## ILVBL (2-hydroxyacyl-CoA lyase 2) in Equus caballus [ENSECAP00000015233]

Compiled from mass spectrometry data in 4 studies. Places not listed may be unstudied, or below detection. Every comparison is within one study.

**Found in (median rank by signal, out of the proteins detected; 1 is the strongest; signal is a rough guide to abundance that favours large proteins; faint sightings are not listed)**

- left ventricle: #880 of 4500 (1 study)
- right ventricle: #1000 of 4600 (1 study)
- right atrium: #1200 of 4800 (1 study)
- left atrium: #1400 of 3800 (2 studies, 940 to 1900)
- myofibroblasts: #1800 of 3200 (1 study)
- common digital extensor tendon: #1900 of 3800 (1 study)
- deep digital flexor tendon: #2100 of 3900 (1 study)
- superficial digital flexor tendon: #2500 of 4600 (1 study)